dak2 (Dihydroxyacetone kinase 2) in Schizosaccharomyces pombe

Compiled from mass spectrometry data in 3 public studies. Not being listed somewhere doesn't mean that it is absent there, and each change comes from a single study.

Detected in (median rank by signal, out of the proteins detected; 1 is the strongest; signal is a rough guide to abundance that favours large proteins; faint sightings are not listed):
  cultured cells: rank 1500 of 2300 (1 study)

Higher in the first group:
  Schizosaccharomyces pombe whole-cell lysates; phosphate-free medium for 4 h vs before starvation: 2.2-fold
  Schizosaccharomyces pombe whole-cell lysates; phosphate-free medium for 8 h vs before starvation: 4.2-fold
  Schizosaccharomyces pombe whole-cell lysates; phosphate-free medium for 12 h vs before starvation: 5.2-fold
  Schizosaccharomyces pombe whole-cell lysates; phosphate-free medium for 24 h vs before starvation: 7.5-fold
  culture medium of Schizosaccharomyces pombe cells grown in defined synthetic medium for 12 h; phosphate starvation for 12 h vs phosphate-replete medium: 2.9-fold (n=3)